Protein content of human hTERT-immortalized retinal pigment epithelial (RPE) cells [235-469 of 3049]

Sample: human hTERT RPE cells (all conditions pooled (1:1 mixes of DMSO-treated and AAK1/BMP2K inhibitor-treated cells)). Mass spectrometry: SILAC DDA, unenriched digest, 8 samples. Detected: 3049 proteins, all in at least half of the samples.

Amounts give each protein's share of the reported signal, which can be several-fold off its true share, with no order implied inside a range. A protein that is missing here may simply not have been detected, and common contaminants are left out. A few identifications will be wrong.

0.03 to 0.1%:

| symbol | accession | protein name |
| --- | --- | --- |
| AARS1 | P49588 | Alanine--tRNA ligase, cytoplasmic |
| ABCE1 | P61221 | ATP-binding cassette sub-family E member 1 |
| ACTR1A | P61163 | Alpha-centractin |
| ACTR2 | P61160 | Actin-related protein 2 |
| AHCY | P23526 | Adenosylhomocysteinase |
| AKAP12 | Q02952 | A-kinase anchor protein 12 |
| AKR1B1 | P15121 | Aldo-keto reductase family 1 member B1 |
| ALCAM | Q13740 | CD166 antigen |
| ALDH18A1 | P54886 | Delta-1-pyrroline-5-carboxylate synthase |
| ANP32A | P39687 | Acidic leucine-rich nuclear phosphoprotein 32 family member A |
| AP2B1 | P63010 | AP-2 complex subunit beta |
| ARF1 | P84077 | ADP-ribosylation factor 1 |
| ARPC1B | O15143 | Actin-related protein 2/3 complex subunit 1B |
| ARPC2 | O15144 | Actin-related protein 2/3 complex subunit 2 |
| ARPC4 | P59998 | Actin-related protein 2/3 complex subunit 4 |
| ATP1A1 | P05023 | Sodium/potassium-transporting ATPase subunit alpha-1 |
| ATRIP | Q8WXE1 | ATR-interacting protein |
| BTF3 | P20290 | Transcription factor BTF3 |
| BZW1 | Q7L1Q6 | eIF5-mimic protein 2 |
| C1QBP | Q07021 | Complement component 1 Q subcomponent-binding protein, mitochondrial |
| CACYBP | Q9HB71 | Calcyclin-binding protein |
| CALD1 | Q05682 | Caldesmon |
| CAND1 | Q86VP6 | Cullin-associated NEDD8-dissociated protein 1 |
| CANX | P27824 | Calnexin |
| CAPRIN1 | Q14444 | Caprin-1 |
| CAPZA1 | P52907 | F-actin-capping protein subunit alpha-1 |
| CBR1 | P16152 | Carbonyl reductase [NADPH] 1 |
| CKAP4 | Q07065 | Cytoskeleton-associated protein 4 |
| CNN2 | Q99439 | Calponin-2 |
| COPB1 | P53618 | Coatomer subunit beta |
| COPB2 | P35606 | Coatomer subunit beta' |
| COPE | O14579 | Coatomer subunit epsilon |
| COPG1 | Q9Y678 | Coatomer subunit gamma-1 |
| COTL1 | Q14019 | Coactosin-like protein |
| CPNE3 | O75131 | Copine-3 |
| CS | O75390 | Citrate synthase, mitochondrial |
| CSDE1 | O75534 | Cold shock domain-containing protein E1 |
| CSTB | P04080 | Cystatin-B |
| CTNNA1 | P35221 | Catenin alpha-1 |
| CTTN | Q14247 | Src substrate cortactin |
| DBN1 | Q16643 | Drebrin |
| DCTN1 | Q14203 | Dynactin subunit 1 |
| DCTN2 | Q13561 | Dynactin subunit 2 |
| DDB1 | Q16531 | DNA damage-binding protein 1 |
| DDX1 | Q92499 | ATP-dependent RNA helicase DDX1 |
| DDX21 | Q9NR30 | Nucleolar RNA helicase 2 |
| DHX15 | O43143 | ATP-dependent RNA helicase DHX15 |
| DPYSL3 | Q14195 | Dihydropyrimidinase-related protein 3 |
| DSTN | P60981 | Destrin |
| ECI2 | O75521 | Enoyl-CoA delta isomerase 2 |
| EHD1 | Q9H4M9 | EH domain-containing protein 1 |
| EIF2S3 | P41091 | Eukaryotic translation initiation factor 2 subunit 3 |
| EIF3B | P55884 | Eukaryotic translation initiation factor 3 subunit B |
| EIF3C | Q99613 | Eukaryotic translation initiation factor 3 subunit C |
| EIF3F | O00303 | Eukaryotic translation initiation factor 3 subunit F |
| EIF3L | Q9Y262 | Eukaryotic translation initiation factor 3 subunit L |
| EIF3M | Q7L2H7 | Eukaryotic translation initiation factor 3 subunit M |
| EIF4H | Q15056 | Eukaryotic translation initiation factor 4H |
| EIF6 | P56537 | Eukaryotic translation initiation factor 6 |
| EPRS1 | P07814 | Bifunctional glutamate/proline--tRNA ligase |
| ESD | P10768 | S-formylglutathione hydrolase |
| FABP5 | Q01469 | Fatty acid-binding protein 5 |
| FH | P07954 | Fumarate hydratase, mitochondrial |
| FHL2 | Q14192 | Four and a half LIM domains protein 2 |
| FKBP1A | P62942 | Peptidyl-prolyl cis-trans isomerase FKBP1A |
| FUS | P35637 | RNA-binding protein FUS |
| G3BP1 | Q13283 | Ras GTPase-activating protein-binding protein 1 |
| GARS1 | P41250 | Glycine--tRNA ligase |
| GART | P22102 | Trifunctional purine biosynthetic protein adenosine-3 |
| GBE1 | Q04446 | 1,4-alpha-glucan-branching enzyme |
| GCN1 | Q92616 | Stalled ribosome sensor GCN1 |
| GLRX3 | O76003 | Glutaredoxin-3 |
| GLUD1 | P00367 | Glutamate dehydrogenase 1, mitochondrial |
| GOT1 | P17174 | Aspartate aminotransferase, cytoplasmic |
| GOT2 | P00505 | Aspartate aminotransferase, mitochondrial |
| GPI | P06744 | Glucose-6-phosphate isomerase |
| HADHA | P40939 | Trifunctional enzyme subunit alpha, mitochondrial |
| HDLBP | Q00341 | Vigilin |
| HINT1 | P49773 | Adenosine 5'-monophosphoramidase HINT1 |
| HK1 | P19367 | Hexokinase-1 |
| HMGB1 | P09429 | High mobility group protein B1 |
| HNRNPA3 | P51991 | Heterogeneous nuclear ribonucleoprotein A3 |
| HNRNPDL | O14979 | Heterogeneous nuclear ribonucleoprotein D-like |
| HNRNPF | P52597 | Heterogeneous nuclear ribonucleoprotein F |
| HNRNPR | O43390 | Heterogeneous nuclear ribonucleoprotein R |
| HSPA6 | P17066 | Heat shock 70 kDa protein 6 |
| HSPE1 | P61604 | 10 kDa heat shock protein, mitochondrial |
| HSPH1 | Q92598 | Heat shock protein 105 kDa |
| IARS1 | P41252 | Isoleucine--tRNA ligase, cytoplasmic |
| ILF2 | Q12905 | Interleukin enhancer-binding factor 2 |
| IMPDH2 | P12268 | Inosine-5'-monophosphate dehydrogenase 2 |
| IPO7 | O95373 | Importin-7 |
| IPO9 | Q96P70 | Importin-9 |
| KHSRP | Q92945 | Far upstream element-binding protein 2 |
| KIF5B | P33176 | Kinesin-1 heavy chain |
| KPNA2 | P52292 | Importin subunit alpha-1 |
| LARS1 | Q9P2J5 | Leucine--tRNA ligase, cytoplasmic |
| LASP1 | Q14847 | LIM and SH3 domain protein 1 |
| LMNB1 | P20700 | Lamin-B1 |
| LMO7 | Q8WWI1 | LIM domain only protein 7 |
| LRRC59 | Q96AG4 | Leucine-rich repeat-containing protein 59 |
| LTA4H | P09960 | Leukotriene A-4 hydrolase |
| MAPRE1 | Q15691 | Microtubule-associated protein RP/EB family member 1 |
| MARCKS | P29966 | Myristoylated alanine-rich C-kinase substrate |
| MARS1 | P56192 | Methionine--tRNA ligase, cytoplasmic |
| MAT2A | P31153 | S-adenosylmethionine synthase isoform type-2 |
| MCM3 | P25205 | DNA replication licensing factor MCM3 |
| MDH1 | P40925 | Malate dehydrogenase, cytoplasmic |
| MIF | P14174 | Macrophage migration inhibitory factor |
| MTHFD1 | P11586 | C-1-tetrahydrofolate synthase, cytoplasmic |
| MYO1C | O00159 | Unconventional myosin-Ic |
| NACA | E9PAV3 | Nascent polypeptide-associated complex subunit alpha, muscle-specific form |
| NIBAN2 | Q96TA1 | Protein Niban 2 |
| NME1 | P15531 | Nucleoside diphosphate kinase A |
| NPEPPS | P55786 | Puromycin-sensitive aminopeptidase |
| NQO1 | P15559 | NAD(P)H dehydrogenase [quinone] 1 |
| NT5E | P21589 | 5'-nucleotidase |
| NUDC | Q9Y266 | Nuclear migration protein nudC |
| NUTF2 | P61970 | Nuclear transport factor 2 |
| OAT | P04181 | Ornithine aminotransferase, mitochondrial |
| OLA1 | Q9NTK5 | Obg-like ATPase 1 |
| PCNA | P12004 | Proliferating cell nuclear antigen |
| PDCD6IP | Q8WUM4 | Programmed cell death 6-interacting protein |
| PDIA4 | P13667 | Protein disulfide-isomerase A4 |
| PDLIM5 | Q96HC4 | PDZ and LIM domain protein 5 |
| PEA15 | Q15121 | Astrocytic phosphoprotein PEA-15 |
| PHB1 | P35232 | Prohibitin 1 |
| PHB2 | Q99623 | Prohibitin-2 |
| PHGDH | O43175 | D-3-phosphoglycerate dehydrogenase |
| PLIN3 | O60664 | Perilipin-3 |
| PNP | P00491 | Purine nucleoside phosphorylase |
| PRDX2 | P32119 | Peroxiredoxin-2 |
| PRDX3 | P30048 | Thioredoxin-dependent peroxide reductase, mitochondrial |
| PRDX5 | P30044 | Peroxiredoxin-5, mitochondrial |
| PREP | P48147 | Prolyl endopeptidase |
| PRMT1 | Q99873 | Protein arginine N-methyltransferase 1 |
| PRPF8 | Q6P2Q9 | Pre-mRNA-processing-splicing factor 8 |
| PSAT1 | Q9Y617 | Phosphoserine aminotransferase |
| PSMA1 | P25786 | Proteasome subunit alpha type-1 |
| PSMA4 | P25789 | Proteasome subunit alpha type-4 |
| PSMA5 | P28066 | Proteasome subunit alpha type-5 |
| PSMA7 | O14818 | Proteasome subunit alpha type-7 |
| PSMC2 | P35998 | 26S proteasome regulatory subunit 7 |
| PSMC3 | P17980 | 26S proteasome regulatory subunit 6A |
| PSMC4 | P43686 | 26S proteasome regulatory subunit 6B |
| PSMC6 | P62333 | 26S proteasome regulatory subunit 10B |
| PSMD1 | Q99460 | 26S proteasome non-ATPase regulatory subunit 1 |
| PSMD11 | O00231 | 26S proteasome non-ATPase regulatory subunit 11 |
| PSMD13 | Q9UNM6 | 26S proteasome non-ATPase regulatory subunit 13 |
| PSME1 | Q06323 | Proteasome activator complex subunit 1 |
| PTGES3 | Q15185 | Prostaglandin E synthase 3 |
| PTMA | P06454 | Prothymosin alpha |
| QARS1 | P47897 | Glutamine--tRNA ligase |
| RAB1A | P62820 | Ras-related protein Rab-1A |
| RAD23B | P54727 | UV excision repair protein RAD23 homolog B |
| RANBP1 | P43487 | Ran-specific GTPase-activating protein |
| RANGAP1 | P46060 | Ran GTPase-activating protein 1 |
| RARS1 | P54136 | Arginine--tRNA ligase, cytoplasmic |
| RBMX | P38159 | RNA-binding motif protein, X chromosome |
| RHOA | P61586 | Transforming protein RhoA |
| RPL10 | P27635 | Large ribosomal subunit protein uL16 |
| RPL11 | P62913 | Large ribosomal subunit protein uL5 |
| RPL13A | P40429 | Large ribosomal subunit protein uL13 |
| RPL14 | P50914 | Large ribosomal subunit protein eL14 |
| RPL15 | P61313 | Large ribosomal subunit protein eL15 |
| RPL17 | P18621 | Large ribosomal subunit protein uL22 |
| RPL18A | Q02543 | Large ribosomal subunit protein eL20 |
| RPL19 | P84098 | Large ribosomal subunit protein eL19 |
| RPL21 | P46778 | Large ribosomal subunit protein eL21 |
| RPL22 | P35268 | Large ribosomal subunit protein eL22 |
| RPL23A | P62750 | Large ribosomal subunit protein uL23 |
| RPL24 | P83731 | Large ribosomal subunit protein eL24 |
| RPL26 | P61254 | Large ribosomal subunit protein uL24 |
| RPL27 | P61353 | Large ribosomal subunit protein eL27 |
| RPL27A | P46776 | Large ribosomal subunit protein uL15 |
| RPL28 | P46779 | Large ribosomal subunit protein eL28 |
| RPL30 | P62888 | Large ribosomal subunit protein eL30 |
| RPL32 | P62910 | Large ribosomal subunit protein eL32 |
| RPL8 | P62917 | Large ribosomal subunit protein uL2 |
| RPN1 | P04843 | Dolichyl-diphosphooligosaccharide--protein glycosyltransferase subunit 1 |
| RPS10 | P46783 | Small ribosomal subunit protein eS10 |
| RPS11 | P62280 | Small ribosomal subunit protein uS17 |
| RPS14 | P62263 | Small ribosomal subunit protein uS11 |
| RPS15A | P62244 | Small ribosomal subunit protein uS8 |
| RPS17 | P08708 | Small ribosomal subunit protein eS17 |
| RPS18 | P62269 | Small ribosomal subunit protein uS13 |
| RPS19 | P39019 | Small ribosomal subunit protein eS19 |
| RPS20 | P60866 | Small ribosomal subunit protein uS10 |
| RPS21 | P63220 | Small ribosomal subunit protein eS21 |
| RPS23 | P62266 | Small ribosomal subunit protein uS12 |
| RPS24 | P62847 | Small ribosomal subunit protein eS24 |
| RPS25 | P62851 | Small ribosomal subunit protein eS25 |
| RPS28 | P62857 | Small ribosomal subunit protein eS28 |
| RPS5 | P46782 | Small ribosomal subunit protein uS7 |
| RPS6 | P62753 | Small ribosomal subunit protein eS6 |
| RRBP1 | Q9P2E9 | Ribosome-binding protein 1 |
| S100A11 | P31949 | Protein S100-A11 |
| SEPTIN2 | Q15019 | Septin-2 |
| SEPTIN7 | Q16181 | Septin-7 |
| SEPTIN9 | Q9UHD8 | Septin-9 |
| SERBP1 | Q8NC51 | SERPINE1 mRNA-binding protein 1 |
| SERPINB2 | P05120 | Plasminogen activator inhibitor 2 |
| SF3B3 | Q15393 | Splicing factor 3B subunit 3 |
| SHMT2 | P34897 | Serine hydroxymethyltransferase, mitochondrial |
| SNRNP200 | O75643 | U5 small nuclear ribonucleoprotein 200 kDa helicase |
| SNRPD1 | P62314 | Small nuclear ribonucleoprotein Sm D1 |
| SOD1 | P00441 | Superoxide dismutase [Cu-Zn] |
| SRSF3 | P84103 | Serine/arginine-rich splicing factor 3 |
| SSB | P05455 | Lupus La protein |
| STMN1 | P16949 | Stathmin |
| STRAP | Q9Y3F4 | Serine-threonine kinase receptor-associated protein |
| SUPT16H | Q9Y5B9 | FACT complex subunit SPT16 |
| TAGLN | Q01995 | Transgelin |
| TALDO1 | P37837 | Transaldolase |
| TARS1 | P26639 | Threonine--tRNA ligase 1, cytoplasmic |
| TMSB4X | P62328 | Thymosin beta-4 |
| TNPO1 | Q92973 | Transportin-1 |
| TPM2 | P07951 | Tropomyosin beta chain |
| TPM3 | P06753 | Tropomyosin alpha-3 chain |
| TPT1 | P13693 | Translationally-controlled tumor protein |
| TUBB6 | Q9BUF5 | Tubulin beta-6 chain |
| TUFM | P49411 | Elongation factor Tu, mitochondrial |
| TXNDC5 | Q8NBS9 | Thioredoxin domain-containing protein 5 |
| U2AF2 | P26368 | Splicing factor U2AF 65 kDa subunit |
| UAP1 | Q16222 | UDP-N-acetylhexosamine pyrophosphorylase |
| UBE2L3 | P68036 | Ubiquitin-conjugating enzyme E2 L3 |
| UBE2N | P61088 | Ubiquitin-conjugating enzyme E2 N |
| USP5 | P45974 | Ubiquitin carboxyl-terminal hydrolase 5 |
| VARS1 | P26640 | Valine--tRNA ligase |
| VDAC1 | P21796 | Non-selective voltage-gated ion channel VDAC1 |
| VDAC2 | P45880 | Non-selective voltage-gated ion channel VDAC2 |
| VPS35 | Q96QK1 | Vacuolar protein sorting-associated protein 35 |
| WARS1 | P23381 | Tryptophan--tRNA ligase, cytoplasmic |
| XPO1 | O14980 | Exportin-1 |
| YARS1 | P54577 | Tyrosine--tRNA ligase, cytoplasmic |